Rasa2 (Ras GTPase-activating protein 2) in Rattus norvegicus

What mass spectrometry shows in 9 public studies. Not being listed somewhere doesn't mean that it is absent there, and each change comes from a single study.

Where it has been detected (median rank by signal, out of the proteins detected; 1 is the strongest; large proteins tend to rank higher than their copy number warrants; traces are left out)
* INS-1E cells — #1700 of 10000 (1 study)
* frontal cortex — #2000 of 6700 (1 study)
* spinal cord — #2300 of 7100 (1 study)
* kidney — #3900 of 7600 (2 studies, 3500 to 4200)
* kidney tubules — #3800 of 5900 (1 study)
* hippocampus — #4500 of 8500 (2 studies, 3700 to 5300)
* bone marrow mesenchymal stromal cells — #4300 of 7300 (1 study)
* glomerulus — #4000 of 6200 (1 study)

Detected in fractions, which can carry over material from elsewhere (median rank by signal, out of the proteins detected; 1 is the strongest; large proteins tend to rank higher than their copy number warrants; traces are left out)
* INS-1E cells, membranes — #1400 of 9300 (1 study)
* INS-1E cells, cytoplasm — #1400 of 6800 (1 study)
* INS-1E cells, nucleus — #1800 of 9300 (1 study)